## TG 54:0

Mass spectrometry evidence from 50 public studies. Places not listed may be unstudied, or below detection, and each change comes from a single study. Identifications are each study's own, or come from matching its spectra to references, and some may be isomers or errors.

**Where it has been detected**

* blood plasma (Homo sapiens) | 10 studies
* blood serum (Homo sapiens) | 6 studies
* blood plasma (Mus musculus) | 4 studies
* sciatic nerve (Mus musculus) | 3 studies
* liver (Mus musculus) | 2 studies
* blood plasma (Rattus norvegicus) | 2 studies
* eggs (Aedes albopictus) | 1 study
* dried blood spots (Homo sapiens) | 1 study
* Huh7 cells (Homo sapiens) | 1 study
* Huh-7 Lok cells (Homo sapiens) | 1 study
* subcutaneous adipose tissue (Homo sapiens) | 1 study
* pancreatic cyst fluid (Homo sapiens) | 1 study
* skeletal muscle (Homo sapiens) | 1 study
* muscle (Homo sapiens) | 1 study
* liver (Homo sapiens) | 1 study
* BT-549 cells (Homo sapiens) | 1 study
* prostate (Homo sapiens) | 1 study
* 22Rv1 cells (Homo sapiens) | 1 study
* HEK293T cells (Homo sapiens) | 1 study
* hippocampus (Homo sapiens) | 1 study
* Hep3B cells (Homo sapiens) | 1 study
* HT-1080 cells (Homo sapiens) | 1 study
* retina (Mus musculus) | 1 study
* dorsal root ganglion (Mus musculus) | 1 study
* cecum (Mus musculus) | 1 study
* cecum (Mus musculus with Bacteroides thetaiotaomicron) | 1 study
* kidney (Mus musculus) | 1 study
* lung airways (Mus musculus) | 1 study
* heart (Mus musculus) | 1 study
* heart ventricle (Mus musculus) | 1 study
* MC38 tumor (Mus musculus) | 1 study
* visceral adipose tissue (Mus musculus) | 1 study
* cerebral cortex (Mus musculus) | 1 study
* feces (Mus musculus) | 1 study
* supraspinatus muscle (Rattus norvegicus) | 1 study
* distal colon (Rattus norvegicus) | 1 study
* colon (Rattus norvegicus) | 1 study
* intestinal neoplasm (Rattus norvegicus) | 1 study
* blood serum (Rattus norvegicus) | 1 study

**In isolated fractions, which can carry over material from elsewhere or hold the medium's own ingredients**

* skeletal muscle, mitochondria (Homo sapiens) | 1 study
* kidney cortex, mitochondria (Rattus norvegicus) | 1 study

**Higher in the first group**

* blood plasma of rats fed a low-fat control diet; after meal vs before meal, control low-fat diet: 2.2x (n=10)
* blood plasma of rats fed a high-fat diet vs blood plasma of rats fed a low-fat control diet; high-fat diet vs low-fat control diet, before meal: 5x (n=10)
* blood plasma of rats fed a high-fat diet vs blood plasma of rats fed a low-fat control diet; high-fat diet vs low-fat control diet, after meal: 2.1x (n=10)
* blood plasma of adult male FVB/NJ mice; streptozotocin-induced diabetes (16 weeks) vs non-diabetic vehicle: 5.7x (n=6)
* human iPSC-derived brain organoids; PTEN and TP53 knockout vs wild type, both 4 months old: 3.4x (n=5)
* human iPSC-derived brain organoids; PTEN, TP53, CDKN2A and CDKN2B knockout vs wild type, both 4 months old: 2.6x (n=5)
* sciatic nerve of mice; db/db diabetic vs db/m control: 2.5x (n=5)
* sciatic nerve of mice; db/db diabetic vs db/m control: 3x (n=10)
* left supraspinatus muscle of rats; 60 days after rotator cuff tear vs before tear: 4.8x (n=5)

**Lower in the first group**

* plasma of obese postmenopausal breast cancer survivors on the Ornish diet weight-loss program; 6 months vs baseline on the Ornish diet: 2.2x (n=10)
* blood plasma of 26-week-old male mice; alkylglycerol diet vs standard chow, in dilated cardiomyopathy: 1.6x (n=8)
* serum from older men; diabetes vs non-diabetic controls: 3.1x (n=5)
* human BT-549 breast cancer cells; eleostearic acid (25 µM, 8 h) vs vehicle, both with non-targeting siRNA: 1.7x (n=3)
* human BT-549 breast cancer cells; eleostearic acid (25 µM, 8 h) vs vehicle, both with ACSL1 siRNA: 1.8x (n=3)
* colon of rats; fish oil vs control: 13x (n=3)
* colon of rats; fish oil vs no fish oil, both with AOM: 2.6x (n=3)
* human Hep3B cells expressing wild-type PNPLA3; oleic acid (24 h) vs basal medium, in wild-type PNPLA3 cells: 2.2x (n=12)
* human Hep3B cells expressing PNPLA3(I148M); oleic acid (24 h) vs basal medium, in PNPLA3(I148M) cells: 1.5x (n=12)